OSJNBa0017B10.6 protein (Os04g0564600), Oryza sativa

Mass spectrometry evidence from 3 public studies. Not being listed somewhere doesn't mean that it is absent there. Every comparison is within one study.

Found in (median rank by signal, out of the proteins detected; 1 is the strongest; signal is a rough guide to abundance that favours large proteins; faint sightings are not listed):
* leaf — #2400 of 7500 (3 studies, 550 to 3300)
* seed — #4000 of 6000 (1 study)

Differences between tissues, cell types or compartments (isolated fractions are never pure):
* Oryza sativa | seed vs leaf | 2x lower (n=3)